== ZEAMMB73_Zm00001d012161 (60S ribosomal protein L5-1 homolog b), Zea mays ==

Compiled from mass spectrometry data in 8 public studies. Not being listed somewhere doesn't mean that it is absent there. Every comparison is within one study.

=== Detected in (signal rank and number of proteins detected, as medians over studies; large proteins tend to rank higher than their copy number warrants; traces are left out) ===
- root; no. 580 of 1000 (5 studies, 410 to 770)
- root (Zea mays with Herbaspirillum seropedicae); no. 590 of 1000 (1 study)
- embryo; no. 1000 of 1700 (1 study)
- leaf; no. 1200 of 1700 (1 study)

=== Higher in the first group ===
- PEG osmotic stress vs control in sensitive line [roots of popcorn maize seedlings of the osmotic-sensitive inbred line 1877-3]: quantified only in Sensitive PEG (n=3)